LOC_Os03g60620 (Heat shock cognate 70 kDa protein 2, putative, expressed), Oryza sativa

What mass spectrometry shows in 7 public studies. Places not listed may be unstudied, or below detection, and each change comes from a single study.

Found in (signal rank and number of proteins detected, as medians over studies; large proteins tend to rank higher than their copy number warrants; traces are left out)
anther  no. 34 of 1700 (1 study)
leaf (Oryza sativa with Magnaporthe oryzae)  no. 260 of 2300 (1 study)
leaf  no. 360 of 2900 (3 studies, 68 to 410)
shoot (Oryza sativa with Rhizoctonia solani)  no. 540 of 4300 (1 study)
shoot  no. 550 of 4300 (1 study)
cultured cells  no. 830 of 1900 (1 study)

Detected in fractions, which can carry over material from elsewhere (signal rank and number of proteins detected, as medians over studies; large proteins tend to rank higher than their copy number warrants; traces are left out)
shoot, extracellular vesicles  no. 860 of 3900 (1 study)
shoot, extracellular vesicles (Oryza sativa with Rhizoctonia solani)  no. 910 of 3300 (1 study)

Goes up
Schizotetranychus oryzae infestation vs control — leaves of greenhouse-grown Oryza sativa cv. Nipponbare plants — 1.8-fold (n=3)